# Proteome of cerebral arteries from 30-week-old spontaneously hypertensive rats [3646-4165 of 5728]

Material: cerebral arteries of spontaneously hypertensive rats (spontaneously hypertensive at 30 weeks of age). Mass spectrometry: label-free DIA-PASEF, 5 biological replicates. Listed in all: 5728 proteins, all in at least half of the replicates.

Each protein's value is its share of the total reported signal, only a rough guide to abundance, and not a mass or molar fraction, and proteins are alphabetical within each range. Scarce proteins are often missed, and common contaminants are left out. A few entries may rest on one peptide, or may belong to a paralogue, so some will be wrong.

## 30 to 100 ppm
Gene name,Name
AC109542.1,
Acbd4,Acyl-CoA-binding domain-containing protein 4
Acot11,
Acyp2,Acylphosphatase-2
Adam22,
Adap1,
Ago3,
Anapc5,Anaphase-promoting complex subunit 5
Anks1a,
Anxa8,Annexin A8
Ap1s1,
Apba1,Amyloid-beta A4 precursor protein-binding family A member 1
Arf2,ADP-ribosylation factor 2
Arfgap2,ADP-ribosylation factor GTPase-activating protein 2
Arid1b,
Armcx3,Armadillo repeat-containing X-linked protein 3
Arpin,
Arr3,Arrestin-C
Arsa,
Atg12,Ubiquitin-like protein ATG12
Atg16l1,
Atg7,Ubiquitin-like modifier-activating enzyme ATG7
Atl1,Atlastin-1
Atrx,Transcriptional regulator ATRX
Bco2,
C5h1orf50,
Camlg,Guided entry of tail-anchored proteins factor CAMLG
Cand2,Cullin-associated NEDD8-dissociated protein 2
Cars1,
Cbr4,3-oxoacyl-[acyl-carrier-protein] reductase
Cc2d1b,Coiled-coil and C2 domain-containing protein 1B
Ccdc6,
Ccn2,CCN family member 2
Ccny,
Cd2bp2,
Cdk6,
Cert1,
Cib1,Calcium and integrin-binding protein 1
Cldnd1,
Clpx,"ATP-dependent clpX-like chaperone, mitochondrial"
Cntnap1,Contactin-associated protein 1
Cog7,Conserved oligomeric Golgi complex subunit 7
Commd4,
Commd9,
Coq7,"NADPH-dependent 3-demethoxyubiquinone 3-hydroxylase, mitochondrial"
Coq8a,"Atypical kinase COQ8A, mitochondrial"
Cox15,
Cpsf7,Cleavage and polyadenylation specificity factor subunit 7
Cryzl2,
Ctdspl2,CTD small phosphatase-like protein 2
Cttnbp2,Cortactin-binding protein 2
Cwf19l1,
Cyth3,Cytohesin-3
Dars2,"Aspartate--tRNA ligase, mitochondrial"
Dcaf7,
Dclk2,Serine/threonine-protein kinase DCLK2
Ddrgk1,
Ddx21,Nucleolar RNA helicase 2
Ddx42,
Dennd4c,
Derl1,
Dip2a,
Dlc1,Rho GTPase-activating protein 7
Dlg2,Disks large homolog 2
Dlgap4,Disks large-associated protein 4
Dmac2,Distal membrane-arm assembly complex protein 2
Dmap1,
Dnah1,Dynein axonemal heavy chain 1
Dnajb12,
Dnajc1,
Dsp,Desmoplakin
Dusp23,
Dynll1,"Dynein light chain 1, cytoplasmic"
Dynlt1,Dynein light chain Tctex-type 1
Efnb1,Ephrin-B1
Efnb2,
Eif2b2,Translation initiation factor eIF2B subunit beta
Enpp3,Ectonucleotide pyrophosphatase/phosphodiesterase family member 3
ENSRNOG00000064132,
ENSRNOG00000064147,"Histidine--tRNA ligase, cytoplasmic"
Erbin,
Erh,
Erlec1,
Exog,
Fadd,
Fads2,Acyl-CoA 6-desaturase
Faf1,FAS-associated factor 1
Fah,Fumarylacetoacetase
Fam3a,
Fbxo3,F-box only protein 3
Fcho2,F-BAR domain only protein 2
Fermt3,
Fgd5,
Fgfr1,Fibroblast growth factor receptor 1
Fhip2a,
Fmnl3,
Fuca1,Tissue alpha-L-fucosidase
Fxyd6,FXYD domain-containing ion transport regulator 6
Gab1,
Gale,UDP-glucose 4-epimerase
Ganc,
Gfpt1,Glutamine--fructose-6-phosphate aminotransferase [isomerizing] 1
Gfra2,
Gfus,
Ggps1,Geranylgeranyl pyrophosphate synthase
Glrx,Glutaredoxin-1
Gmppb,
Gnaz,Guanine nucleotide-binding protein G(z) subunit alpha
Gnb5,Guanine nucleotide-binding protein subunit beta-5
Gns,
Golph3,Golgi phosphoprotein 3
Gpd1,"Glycerol-3-phosphate dehydrogenase [NAD(+)], cytoplasmic"
Grb14,Growth factor receptor-bound protein 14
Grk5,G protein-coupled receptor kinase 5
Grsf1,
Gtf2b,Transcription initiation factor IIB
Gtf3c5,
Gys1,"Glycogen [starch] synthase, muscle"
Hccs,
Hmgb3,
Hpd,4-hydroxyphenylpyruvate dioxygenase
Hrg,Histidine-rich glycoprotein
Igbp1,Immunoglobulin-binding protein 1
Igfbp5,Insulin-like growth factor-binding protein 5
Irag2,
Irf3,
Itch,
Klhdc4,
Klhl22,Kelch-like protein 22
Lama2,
Lrba,
Lrig1,
Lrrc1,
Lrrc57,Leucine-rich repeat-containing protein 57
Lrrc58,
Lrrc8c,Volume-regulated anion channel subunit LRRC8C
Marcksl1,MARCKS-related protein
Mbd2,
Mdp1,
Mink1,Misshapen-like kinase 1
Mix23,
Mpi,Mannose-6-phosphate isomerase
Mrpl22,Large ribosomal subunit protein uL22m
Mrpl48,
Mrps24,
Mrps28,
Mrps33,
Mrps35,
Mtco3,
Mtres1,
Mtx3,
Mvk,Mevalonate kinase
Mx2,Interferon-induced GTP-binding protein Mx2
Nbea,
Ncs1,Neuronal calcium sensor 1
Nelfe,
Nfkb1,Nuclear factor NF-kappa-B p105 subunit
Nhsl2,
Nipbl,
Nop16,Nucleolar protein 16
Nop58,Nucleolar protein 58
Npm3,
Npr2,Atrial natriuretic peptide receptor 2
Nr2c2ap,
Nrp1,Neuropilin-1
Nub1,
Nudt16,
Numbl,Numb-like protein
Nup153,Nuclear pore complex protein Nup153
Nup160,
Obsl1,Obscurin-like protein 1
Olfml2a,
Opa3,
Os9,Protein OS-9
Osbpl11,
Osbpl1a,Oxysterol-binding protein-related protein 1
Padi2,Protein-arginine deiminase type-2
Parp12,
Parp14,
Paxx,
Pdk1,"[Pyruvate dehydrogenase (acetyl-transferring)] kinase isozyme 1, mitochondrial"
Pdzd11,
Pgs1,
Phf24,
Phf6,
Phgdh,D-3-phosphoglycerate dehydrogenase
Pi4k2a,Phosphatidylinositol 4-kinase type 2-alpha
Pld4,
Plrg1,Pleiotropic regulator 1
Pm20d1,
Polr2d,
Polr2e,"DNA-directed RNA polymerases I, II, and III subunit RPABC1"
Pomt1,Protein O-mannosyl-transferase 1
Pon3,Serum paraoxonase/lactonase 3
Ppfia1,
Ppil3,Peptidyl-prolyl cis-trans isomerase-like 3
Ppp3cb,Serine/threonine-protein phosphatase 2B catalytic subunit beta isoform
Prkci,Protein kinase C iota type
Prune2,Protein prune homolog 2
Ptar1,
Ptdss2,Phosphatidylserine synthase 2
Pts,6-pyruvoyl tetrahydrobiopterin synthase
Pum1,
Rab24,
Rab43,Ras-related protein Rab-43
Rad21,
Rbak,
Rbck1,RanBP-type and C3HC4-type zinc finger-containing protein 1
Rbm26,
Rcc1,
Rfk,
Rmc1,
Ror2,
Rpe,
Rpl18a,Large ribosomal subunit protein eL20
Rpl30,Large ribosomal subunit protein eL30
Rps6ka5,
Rufy3,Protein RUFY3
Sbf1,
Serinc1,Serine incorporator 1
Serpina3n,Serine protease inhibitor A3N
Serping1,Plasma protease C1 inhibitor
Shroom2,Protein Shroom2
Sin3a,
Slc25a42,Mitochondrial coenzyme A transporter SLC25A42
Slc2a12,
Slc30a1,Proton-coupled zinc antiporter SLC30A1
Slc39a7,Zinc transporter SLC39A7
Slc4a2,Anion exchange protein 2
Slc9a2,Sodium/hydrogen exchanger 2
Smarca5,
Smc5,
Smchd1,
Smpd1,
Snrnp40,
Snu13,NHP2-like protein 1
Sos1,
Spta1,
Srsf11,
St3gal1,
Stk16,Serine/threonine-protein kinase 16
Stk25,
Stk38,
Strip1,
Strn4,
Stxbp5,Syntaxin-binding protein 5
Sufu,
Sult4a1,Sulfotransferase 4A1
Sumf1,
Syt1,Synaptotagmin-1
Tab1,
Tacc1,
Tbc1d9b,
Tbl1xr1,
Tgfbr2,TGF-beta receptor type-2
Thoc7,
Thsd7a,
Thtpa,Thiamine-triphosphatase
Timm17b,
Timm8b,Mitochondrial import inner membrane translocase subunit Tim8 B
Timp3,Metalloproteinase inhibitor 3
Tmed3,Transmembrane emp24 domain-containing protein 3
Tmem214,Transmembrane protein 214
Tmem245,Transmembrane protein 245
Trappc6b,
Trim32,
Trim36,
Tsen15,
Ttc7b,
Tubb1,
Tubgcp4,
U2af1,
Uap1,
Ube2d2,Ubiquitin-conjugating enzyme E2 D2
Ube2r2,
Ube2z,Ubiquitin-conjugating enzyme E2 Z
Ube3c,
Uchl5,
Vps37a,
Vti1b,Vesicle transport through interaction with t-SNAREs homolog 1B
Ybx3,Y-box-binding protein 3
Ykt6,Synaptobrevin homolog YKT6
Zdhhc20,
Zfp37,Zinc finger protein 37
Zfp512,
Zfx,

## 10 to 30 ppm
Gene,Protein name
Aamdc,
Abca3,Phospholipid-transporting ATPase ABCA3
Abcb11,Bile salt export pump
Abcc1,Multidrug resistance-associated protein 1
Abhd3,
Abi3bp,
Abraxas2,
Adissp,Adipose-secreted signaling protein
Akr1e2,"1,5-anhydro-D-fructose reductase"
Akt1s1,
Akt3,RAC-gamma serine/threonine-protein kinase
Alg11,
Alg14,UDP-N-acetylglucosamine transferase subunit ALG14
Amdhd2,N-acetylglucosamine-6-phosphate deacetylase
Anapc1,
Anapc2,
Ankh,Mineralization regulator ANKH
Aox1,Aldehyde oxidase 1
Apbb2,
Arfgap3,ADP-ribosylation factor GTPase-activating protein 3
Arhgef25,Rho guanine nucleotide exchange factor 25
Arid1a,
Art3,
Ascc3,Activating signal cointegrator 1 complex subunit 3
Aspscr1,
Atg5,Autophagy protein 5
Babam1,BRISC and BRCA1-A complex member 1
Bche,
Brox,BRO1 domain-containing protein BROX
C2cd2l,
Casp7,
Cbx5,
Ccdc50,Coiled-coil domain-containing protein 50
Cdadc1,
Cdk17,Cyclin-dependent kinase 17
Cenpv,
Cetn2,
Cfap298,Cilia- and flagella-associated protein 298
Chchd7,
Chd3,
Chst14,
Clec1b,
Cog3,
Commd1,
Cpm,
Cpne6,
Cpsf3,
Ctnnal1,
Cyp4v2,Cytochrome P450 4V2
Cytl1,
Dera,
Dhrs7b,Dehydrogenase/reductase SDR family member 7B
Dkc1,H/ACA ribonucleoprotein complex subunit DKC1
Dlg3,Disks large homolog 3
Dmxl2,
Dnajb2,
Drg1,
Echdc3,"Enoyl-CoA hydratase domain-containing protein 3, mitochondrial"
Eef2k,Eukaryotic elongation factor 2 kinase
Eif3m,
Entpd5,Ectonucleoside triphosphate diphosphohydrolase 5
Epn1,Epsin-1
Erc2,ERC protein 2
Exosc1,
Exosc7,
Fbxo4,
Fcsk,
Fig4,
Galns,N-acetylgalactosamine-6-sulfatase
Gan,
Gap43,Neuromodulin
Gba2,Non-lysosomal glucosylceramidase
Gcc2,GRIP and coiled-coil domain-containing protein 2
Gng7,Guanine nucleotide-binding protein G(I)/G(S)/G(O) subunit gamma-7
Golm1,
Gp1bb,Platelet glycoprotein Ib beta chain
Gsk3b,Glycogen synthase kinase-3 beta
Hapln4,
Heatr5b,
Hmgn2,Non-histone chromosomal protein HMG-17
Hs2st1,
Ift81,Intraflagellar transport protein 81 homolog
Inpp1,
Inpp5f,
Ints5,
Irf2bp1,
Itgbl1,Integrin beta-like protein 1
Kcnab2,Voltage-gated potassium channel subunit beta-2
Klhdc7a,
Lcn5,Epididymal-specific lipocalin-5
Leng9,
Lgals9,Galectin-9
Limch1,
Limd1,LIM domain-containing protein 1
LOC102546864,
Lox,Protein-lysine 6-oxidase
Ltbp3,
Lurap1,Leucine rich adaptor protein 1
Maea,E3 ubiquitin-protein transferase MAEA
Man2b2,
Map2k3,
Mbnl2,Muscleblind-like protein 2
Mgat2,"Alpha-1,6-mannosyl-glycoprotein 2-beta-N-acetylglucosaminyltransferase"
Mios,
Mlc1,
Mlf2,
Mov10,
mrpl11,
Mrpl16,Large ribosomal subunit protein uL16m
Mrpl38,Large ribosomal subunit protein mL38
Mtfr2,Mitochondrial fission regulator 2
Mtrf1l,"Peptide chain release factor 1-like, mitochondrial"
Mtus1,Microtubule-associated tumor suppressor 1 homolog
Mx1,Interferon-induced GTP-binding protein Mx1
Mycbp,
Myl1,"Myosin light chain 1/3, skeletal muscle isoform"
Nap1l1,Nucleosome assembly protein 1-like 1
Negr1,Neuronal growth regulator 1
Nolc1,Nucleolar and coiled-body phosphoprotein 1
Nop56,
Npy,Pro-neuropeptide Y
Ntn1,Netrin-1
Nudt14,
Orai1,Calcium release-activated calcium channel protein 1
Pcdh7,
Pcid2,
Pdxdc1,
Pex1,
Phb1,Prohibitin 1
Plcd3,
Pnkp,
Pnpla6,
Polr1b,DNA-directed RNA polymerase I subunit RPA2
Polr1c,
Pomk,Protein O-mannose kinase
Ppbp,
Ppfibp2,
Ppid,Peptidyl-prolyl cis-trans isomerase D
Ppp1r9b,Neurabin-2
Prps2,Ribose-phosphate pyrophosphokinase 2
Prpsap1,Phosphoribosyl pyrophosphate synthase-associated protein 1
Ptprf,Receptor-type tyrosine-protein phosphatase F
Ptprj,
Ptprn2,Receptor-type tyrosine-protein phosphatase N2
Ptprz1,Receptor-type tyrosine-protein phosphatase zeta
Pus7,
Pxdn,
Pxylp1,2-phosphoxylose phosphatase 1
Qprt,Nicotinate-nucleotide pyrophosphorylase [carboxylating]
Qrich1,
Rab11b,Ras-related protein Rab-11B
Rab27b,Ras-related protein Rab-27B
Rabgap1l,
Rabggtb,Geranylgeranyl transferase type-2 subunit beta
Rbms1,"RNA-binding motif, single-stranded-interacting protein 1"
Recql,ATP-dependent DNA helicase Q1
Rftn2,
Rhot2,Mitochondrial Rho GTPase 2
Rimoc1,
Ripk3,Receptor-interacting serine/threonine-protein kinase 3
Rnf126,
Rnf213,
Ror1,
Rpap3,RNA polymerase II-associated protein 3
Rpl22,Large ribosomal subunit protein eL22
Rps6kb1,Ribosomal protein S6 kinase beta-1
Selenos,Selenoprotein S
Sephs1,
Septin3,Neuronal-specific septin-3
Sharpin,Sharpin
Sil1,Nucleotide exchange factor SIL1
Sirt3,
Slc12a7,Solute carrier family 12 member 7
Slc16a1,Monocarboxylate transporter 1
Slc25a23,
Slc9a1,Sodium/hydrogen exchanger 1
Smarcc1,
Smarcd3,
Smyd5,
Snx13,
Spag17,
Sphk2,
Spns1,Protein spinster homolog 1
Srsf10,
Stam2,Signal transducing adapter molecule 2
Stard10,
Stat2,
Stmn1,Stathmin
Stx1a,Syntaxin-1A
Stx3,Syntaxin-3
Stxbp6,
Sulf1,Extracellular sulfatase Sulf-1
Tbc1d23,
Tbc1d2b,
Tcp11l1,
Tgfb1,Transforming growth factor beta-1 proprotein
Tial1,
Tigar,
Tkfc,Triokinase/FMN cyclase
Tm2d2,TM2 domain-containing protein 2
Tmem41b,Transmembrane protein 41B
Tmem53,
Tnr,Tenascin-R
Tprkb,EKC/KEOPS complex subunit Tprkb
Tra2a,
Traf3,
Tram1,Translocating chain-associated membrane protein 1
Trappc10,
Trmu,Mitochondrial tRNA-specific 2-thiouridylase 1
Tspan2,Tetraspanin-2
Tsr2,
Tubg1,Tubulin gamma-1 chain
Txndc9,Thioredoxin domain-containing protein 9
Uba7,
Ufd1,Ubiquitin recognition factor in ER-associated degradation protein 1
Vamp5,Vesicle-associated membrane protein 5
Vasn,
Vipas39,Spermatogenesis-defective protein 39 homolog
Vps26c,
Vps51,
Vps53,
Wars2,
Wdr11,
Wdr13,
Wdr91,WD repeat-containing protein 91
Wipf2,
Wipi2,WD repeat domain phosphoinositide-interacting protein 2
Wnt6,
Xiap,E3 ubiquitin-protein ligase XIAP
Ythdc2,
Zdhhc5,Palmitoyltransferase ZDHHC5
Zfr,Zinc finger RNA-binding protein
Zpr1,
Zyg11b,